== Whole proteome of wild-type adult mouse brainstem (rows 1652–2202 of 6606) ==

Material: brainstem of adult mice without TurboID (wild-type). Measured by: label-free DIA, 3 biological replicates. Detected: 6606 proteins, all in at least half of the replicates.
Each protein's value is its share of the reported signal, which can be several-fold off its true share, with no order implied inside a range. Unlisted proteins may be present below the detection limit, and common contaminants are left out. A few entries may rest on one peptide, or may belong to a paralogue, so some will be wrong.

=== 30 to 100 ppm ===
Aamdc [Q8R0P4]; Abcd3 [P55096]; Acot1 [O55137]; Acsl4 [Q9QUJ7]; Acy1 [Q99JW2]; Adap2 [Q8R2V5]; Agfg1 [Q8K2K6]; Agpat5 [Q9D1E8]; Agt [P11859]; Aimp1 [P31230]; Aip [O08915]; Akap9 [Q70FJ1]; Aldh18a1 [Q9Z110]; Aldh3a2 [P47740]; Amer2 [Q8CCJ4]; Anpep [P97449]; Anxa3 [O35639]; Ap1s1 [P61967].
Apeh [Q8R146]; Apex1 [P28352]; Apool [Q78IK4]; Araf [P04627]; Arcn1 [Q5XJY5]; Arf6 [P62331]; Arfgap1 [Q9EPJ9]; Arhgap1 [Q5FWK3]; Arhgap26 [Q6ZQ82]; Arhgef7 [Q9ES28]; Arid4a [F8VPQ2]; Ark2n [Q8BH50]; Arl1 [P61211]; Armc10 [Q9D0L7]; Arpc5 [Q9CPW4]; Arsg [Q3TYD4]; Asl [Q91YI0]; Asph [Q8BSY0].
Atad1 [Q9D5T0]; Atcay [Q8BHE3]; Atg3 [Q9CPX6]; Atl3 [Q91YH5]; Atp6ap2 [Q9CYN9]; Bag6 [Q9Z1R2]; Bex1 [Q9R224]; Bles03 [Q8VD62]; Brsk2 [Q69Z98]; Bsdc1 [Q80Y55]; Btbd17 [Q9DB72]; C1qb [P14106]; Ca7 [Q9ERQ8]; Cab39l [Q9DB16]; Cacng2 [O88602]; Cad [B2RQC6]; Calu [O35887]; Camkv [Q3UHL1].
Caprin1 [Q60865]; Cask [O70589]; Cast [P51125]; Cavin1 [O54724]; Cblif [P52787]; Cbll1 [Q9JIY2]; Ccar2 [Q8VDP4]; Ccdc124 [Q9D8X2]; Ccdc47 [Q9D024]; Ccdc59 [Q8R2N0]; Ccny [Q8BGU5]; Cct6b [Q61390]; Ccz1 [Q8C1Y8]; Cdh6 [P97326]; Cdip1 [Q9DB75]; Cdv3 [Q4VAA2]; Cenpv [Q9CXS4]; Chil3 [O35744].
Chp1 [P61022]; Cirbp [P60824]; Ckap4 [Q8BMK4]; Clasp2 [Q8BRT1]; Cldnd1 [Q9CQX5]; Clic1 [Q9Z1Q5]; Clmp [Q8R373]; Clptm1l [Q8BXA5]; Clu [Q06890]; Cmtm4 [Q8CJ61]; Cmtm8 [Q9CZR4]; Cnn3 [Q9DAW9]; Cnnm2 [Q3TWN3]; Coa7 [Q921H9]; Col4a2 [P08122]; Copa [Q8CIE6]; Copb1 [Q9JIF7]; Copb2 [O55029].
Coro2b [Q8BH44]; Cox19 [Q8K0C8]; Cpeb3 [Q7TN99]; Cpn2 [Q9DBB9]; Cpne1 [Q8C166]; Cpped1 [Q8BFS6]; Crat [P47934]; Crtc1 [Q68ED7]; Cryzl2 [Q3UNZ8]; Csnk2a2 [O54833]; Ctnnd2 [O35927]; Ctps1 [P70698]; Cttnbp2 [B9EJA2]; Cul1 [Q9WTX6]; Cwc27 [Q3TKY6]; Cyp46a1 [Q9WVK8]; Cystm1 [Q8K353]; Dag1 [Q62165].
Dazap1 [Q9JII5]; Dcaf7 [P61963]; Dcps [Q9DAR7]; Dctn4 [Q8CBY8]; Dcun1d2 [Q8BZJ7]; Ddah2 [Q99LD8]; Ddx17 [Q501J6]; Ddx3x [Q62167]; Ddx6 [P54823]; Denr [Q9CQJ6]; Dhrs7c [Q8CHS7]; Dhx15 [O35286]; Diras2 [Q5PR73]; Dlg3 [P70175]; Dlgap2 [Q8BJ42]; Dlgap4 [B1AZP2]; Dnajb11 [Q99KV1]; Dnm2 [P39054].
Dock7 [Q8R1A4]; Dock9 [Q8BIK4]; Dolk [Q8R2Y3]; Dpp3 [Q99KK7]; Drg2 [Q9QXB9]; Dtna [Q9D2N4]; Dusp15 [Q8R4V2]; Ecpas [Q6PDI5]; Edil3 [O35474]; Eea1 [Q8BL66]; Efr3b [Q6ZQ18]; Eftud2 [O08810]; Egln1 [Q91YE3]; Ehd4 [Q9EQP2]; Eif3c [Q8R1B4]; Eif3d [O70194]; Eif3e [P60229]; Eif3f [Q9DCH4].
Eif3g [Q9Z1D1]; Eif3i [Q9QZD9]; Eif3l [Q8QZY1]; Eif4g2 [Q62448]; Eif4g3 [Q80XI3]; Elavl4 [Q61701]; Elmo1 [Q8BPU7]; Elmo3 [Q8BYZ7]; Emd [O08579]; Eml1 [Q05BC3]; Enpp5 [Q9EQG7]; Ensa [P60840]; Entpd2 [O55026]; Epm2aip1 [Q8VEH5]; Epn1 [Q80VP1]; Epn2 [Q8CHU3]; Erap1 [Q9EQH2]; Ergic1 [Q9DC16].
Ergic2 [Q9CR89]; Eri3 [Q8C460]; Ermp1 [Q3UVK0]; Erp44 [Q9D1Q6]; Ewsr1 [Q61545]; Exoc1 [Q8R3S6]; Exoc4 [O35382]; Exoc5 [Q3TPX4]; F12 [Q80YC5]; Faf2 [Q3TDN2]; Fam76b [Q80XP8]; Fam98b [Q80VD1]; Fbl [P35550]; Fbxl22 [Q8C7B6]; Fbxo22 [Q78JE5]; Ffar2 [Q8VCK6]; Flna [Q8BTM8]; Fn3k [Q9ER35].
Fnbp1 [Q80TY0]; Folh1 [O35409]; Foxn4 [Q8K3Q3]; Fubp1 [Q91WJ8]; Fundc1 [Q9DB70]; Fxr1 [Q61584]; Gamt [O35969]; Gart [Q64737]; Gda [Q9R111]; Gde1 [Q9JL56]; Gdpd1 [Q9CRY7]; Gfus [P23591]; Gga3 [Q8BMI3]; Ggt7 [Q99JP7]; Gjc3 [Q921C1]; Gmpr [Q9DCZ1]; Gnal [Q8CGK7]; Gng7 [Q61016].
Gnl1 [P36916]; Gnpda1 [O88958]; Gnpda2 [Q9CRC9]; Gpc5 [Q8CAL5]; Gpr158 [Q8C419]; Gpsm1 [Q6IR34]; Gria3 [Q9Z2W9]; Grk2 [Q99MK8]; Gsk3a [Q2NL51]; Gspt1 [Q8R050]; Gstm7 [Q80W21]; Gsto1 [O09131]; Gucy1b1 [O54865]; Gyg1 [Q9R062]; H1-3 [P43277]; Hapln3 [Q80WM5]; Hcn1 [O88704]; Hdac4 [Q6NZM9].
Hdhd3 [Q9CYW4]; Hexb [P20060]; Hgs [Q99LI8]; Hmox2 [O70252]; Homer2 [Q9QWW1]; Hsd11b1 [P50172]; Hsdl2 [Q2TPA8]; Hspa1l [P16627]; Htt [P42859]; Hycc2 [Q8C729]; Ift22 [Q9DAI2]; Ift57 [Q8BXG3]; Iglon5 [Q8HW98]; Il18r1 [Q61098]; Ilvbl [Q8BU33]; Inpp5a [Q7TNC9]; Insr [P15208]; Ipo5 [Q8BKC5].
Iscu [Q9D7P6]; Isoc1 [Q91V64]; Isoc2a [P85094]; Isyna1 [Q9JHU9]; Itgav [P43406]; Itm2b [O89051]; Itsn1 [Q9Z0R4]; Kank4 [Q6P9J5]; Kars1 [Q99MN1]; Kcna4 [Q61423]; Kctd12 [Q6WVG3]; Khk [P97328]; Kif3b [Q61771]; Klf7 [Q99JB0]; Kpna3 [O35344]; Kpna6 [O35345]; Lamb2 [Q61292]; Lamp1 [P11438].
Lamtor2 [Q9JHS3]; Lamtor3 [O88653]; Lgi2 [Q8K4Z0]; Llgl1 [Q80Y17]; Lnpk [Q7TQ95]; Lrp1 [Q91ZX7]; Lrpap1 [P55302]; Lrrc57 [Q9D1G5]; Lrsam1 [Q80ZI6]; Luzp2 [Q8BGY3]; Lysmd1 [Q9D0E3]; Magoh [P61327]; Manf [Q9CXI5]; Map2k2 [Q63932]; Map7d1 [A2AJI0]; Mark4 [Q8CIP4]; Mboat2 [Q8R3I2]; Mcam [Q8R2Y2].
Mcrip1 [Q3UGS4]; Mff [Q6PCP5]; Mfn2 [Q80U63]; Mfsd6 [Q8CBH5]; Mia3 [Q8BI84]; Mill1 [Q8HWE7]; Mindy1 [Q76LS9]; Mms19 [Q9D071]; Mpdu1 [Q9R0Q9]; Mpp1 [P70290]; Mpp2 [Q9WV34]; Mras [O08989]; Mrpl22 [Q8BU88]; Mrps35 [Q8BJZ4]; Mrtfb [P59759]; Msi1 [Q61474]; Mslnl [Q8C160]; Mt-Cyb [P00158].
mt-Nd3 [P03899]; Mt3 [P28184]; Mtfp1 [Q9CRB8]; Mtfr1l [Q9CWE0]; Mtres1 [Q9CQF4]; Myh11 [O08638]; Myo1g [Q5SUA5]; N4bp1 [Q6A037]; Nagk [Q9QZ08]; Naip1 [Q9QWK5]; Nampt [Q99KQ4]; Naxd [Q9CZ42]; Nck1 [Q99M51]; Ndufa1 [O35683]; Ndufa3 [Q9CQ91]; Nek4 [Q9Z1J2]; Ngly1 [Q9JI78]; Nit2 [Q9JHW2].
Nos1 [Q9Z0J4]; Npdc1 [Q64322]; Nrcam [Q810U4]; Nrip2 [Q9JHR9]; Nrxn1; Nt5c1a [A3KFX0]; Nt5dc3 [Q3UHB1]; Ntrk2 [P15209]; Nucb1 [Q02819]; Nucks1 [Q80XU3]; Nudcd3 [Q8R1N4]; Nup37 [Q9CWU9]; Nup43 [P59235]; Nup93 [Q8BJ71]; Obox4 [Q8VHG5]; Oga [Q9EQQ9]; Ogfod3 [Q9D136]; Ogt [Q8CGY8].
Osbpl5 [Q9ER64]; Oscp1 [Q8BHW2]; Oxnad1 [Q8VE38]; Pakap [O54931]; Pcbd1 [P61458]; Pclo [Q9QYX7]; Pdcd10 [Q8VE70]; Pef1 [Q8BFY6]; Pfdn5 [Q9WU28]; Pgm3 [Q9CYR6]; Pgrmc2 [Q80UU9]; Pip4k2c [Q91XU3]; Pithd1 [Q8BWR2]; Plcl1 [Q3USB7]; Pld3 [O35405]; Plekhb1 [Q9QYE9]; Plin3 [Q9DBG5]; Pls1 [Q3V0K9].
Plxna4 [Q80UG2]; Plxnb1 [Q8CJH3]; Pmm1 [O35621]; Pmpcb [Q9CXT8]; Por [P37040]; Ppef2 [O35385]; Ppip5k2 [Q6ZQB6]; Ppm1f [Q8CGA0]; Ppm1h [Q3UYC0]; Ppp4c [P97470]; Prkaa1 [Q5EG47]; Prkag1 [O54950]; Prkcg [P63318]; Prkra [Q9WTX2]; Prmt5 [Q8CIG8]; Prmt7 [Q922X9]; Prpf19 [Q99KP6]; Prpf6 [Q91YR7].
Psd3 [Q2PFD7]; Psmc5 [P62196]; Psmd12 [Q9D8W5]; Psmd3 [P14685]; Psmd6 [Q99JI4]; Psme1 [P97371]; Psph [Q99LS3]; Ptbp1 [P17225]; Ptbp2 [Q91Z31]; Ptgdr [P70263]; Ptges2 [Q8BWM0]; Ptgr2 [Q8VDQ1]; Ptgr3 [Q8BGC4]; Ptpn23 [Q6PB44]; Puf60 [Q3UEB3]; Rab11fip5 [Q8R361]; Rab21 [P35282]; Rab22a [P35285].
Rab39b [Q8BHC1]; Rab4a [P56371]; Rab9b [Q8BHH2]; Rabep1 [O35551]; Rabggta [Q9JHK4]; Rabggtb [P53612]; Rabif [Q91X96]; Rangap1 [P46061]; Rap2b [P61226]; Rasa3 [Q60790]; Rasgrf1 [P27671]; Rbbp7 [Q60973]; Rbbp9 [O88851]; Rgs7 [O54829]; Rheb [Q921J2]; Rint1 [Q8BZ36]; Rmdn3 [Q3UJU9]; Rnf126 [Q91YL2].
Rock2 [P70336]; Romo1 [P60603]; Rp2 [Q9EPK2]; Rpl10 [Q6ZWV3]; Rpl14 [Q9CR57]; Rpl22l1 [Q9D7S7]; Rpl24 [Q8BP67]; Rpl28 [P41105]; Rpl32 [P62911]; Rpl34 [Q9D1R9]; Rpl35 [Q6ZWV7]; Rpl36a [P83882]; Rpn2 [Q9DBG6]; Rps21 [Q9CQR2]; Rps24 [P62849]; Rps27l [Q6ZWY3]; Rras [P10833]; Rrbp1 [Q99PL5].
Rsu1 [Q01730]; Ruvbl1 [P60122]; Ryr2 [E9Q401]; Scamp3 [O35609]; Scarb2 [O35114]; Scfd2 [Q8BTY8]; Scn1b [P97952]; Sdr39u1 [Q5M8N4]; Sec23a [Q01405]; Sec24a [Q3U2P1]; Sec61a1 [P61620]; Sec61b [Q9CQS8]; Septin10 [Q8C650]; Sez6l2 [Q4V9Z5]; Sf3b2 [Q3UJB0]; Sf3b3 [Q921M3]; Sgsm1 [Q8BPQ7]; Sgtb [Q8VD33].
Sh2b1 [Q91ZM2]; Sh3bgrl [Q9JJU8]; Shisa4 [Q8CA71]; Sik3 [Q6P4S6]; Skic2 [Q6NZR5]; Sla2 [Q8R4L0]; Slc17a7 [Q3TXX4]; Slc25a31 [Q3V132]; Slc25a32 [Q8BMG8]; Slc25a46 [Q9CQS4]; Slc27a4 [Q91VE0]; Slc39a12 [Q5FWH7]; Slc44a2 [Q8BY89]; Slc4a2 [P13808]; Slc8a1 [P70414]; Smyd5 [Q3TYX3]; Snrpa1 [P57784]; Snrpb [P27048].
Snta1 [Q61234]; Snu13 [Q9D0T1]; Snx2 [Q9CWK8]; Snx3 [O70492]; Snx5 [Q9D8U8]; Snx6 [Q6P8X1]; Sorbs1 [Q62417]; Sos1 [Q62245]; Spag9 [Q58A65]; Sparc [P07214]; Spdef [Q9WTP3]; Srprb [P47758]; Srsf10 [Q9R0U0]; Srsf2 [Q62093]; Ssb [P32067]; Ssr1 [Q9CY50]; Stam [P70297]; Strn3 [Q9ERG2].
Stx6 [Q9JKK1]; Stx7 [O70439]; Stxbp5 [Q8K400]; Stxbp5l [Q5DQR4]; Stxbp6 [Q8R3T5]; Sult4a1 [P63046]; Syne2 [Q6ZWQ0]; Synpr [Q8BGN8]; Syt12 [Q920N7]; Syt7 [Q9R0N7]; Tada1 [Q99LM9]; Tbc1d10b [Q8BHL3]; Tcf15 [Q60756]; Tcf23 [Q9JLR5]; Tcn2 [O88968]; Thnsl1 [Q8BH55]; Thrap3 [Q569Z6]; Timm10 [P62073].
Timm13 [P62075]; Timm22 [Q9CQ85]; Timm50 [Q9D880]; Timm8b [P62077]; Timm9 [Q9WV98]; Tiprl [Q8BH58]; Tmcc2 [Q80W04]; Tmem109 [Q3UBX0]; Tmem163 [Q8C996]; Tmem260 [Q8BMD6]; Tmem33 [Q9CR67]; Tmx4 [Q8C0L0]; Tnc [Q80YX1]; Tnpo1 [Q8BFY9]; Tnpo3 [Q6P2B1]; Tns1 [E9Q0S6]; Tom1 [O88746]; Tomm40 [Q9QYA2].
Tpd52 [Q62393]; Tpm2 [P58774]; Tra2b [P62996]; Trappc13 [Q3TIR1]; Trim28 [Q62318]; Trim3 [Q9R1R2]; Tsc22d1 [P62500]; Tsc22d4 [Q9EQN3]; Tsr2 [Q8C8T8]; Ttbk1 [Q6PCN3]; Ttll12 [Q3UDE2]; Txndc5 [Q91W90]; Uba2 [Q9Z1F9]; Uba5 [Q8VE47]; Uba6 [Q8C7R4]; Ube2i [P63280]; Ube2k [P61087]; Ube3a [O08759].
Ubr4 [A2AN08]; Ubxn1 [Q922Y1]; Ubxn6 [Q99PL6]; Uchl5 [Q9WUP7]; Uckl1 [Q91YL3]; Ufd1 [P70362]; Ufm1 [P61961]; Ugt8 [Q64676]; Upf1 [Q9EPU0]; Uqcc1 [Q9CWU6]; Uso1 [Q9Z1Z0]; Usp15 [Q8R5H1]; Vbp1 [P61759]; Vcpip1 [Q8CDG3]; Vps16 [Q920Q4]; Vps26a [P40336]; Vps4a [Q8VEJ9]; Vps51 [Q3UVL4].
Vta1 [Q9CR26]; Vwa5a [Q99KC8]; Wdr37 [Q8CBE3]; Wdr47 [Q8CGF6]; Wipf3 [P0C7L0]; Xpnpep1 [Q6P1B1]; Xpo5 [Q924C1]; Yrdc [Q3U5F4]; Zc2hc1a [Q8BJH1]; Zdhhc17 [Q80TN5]; Zfr [O88532].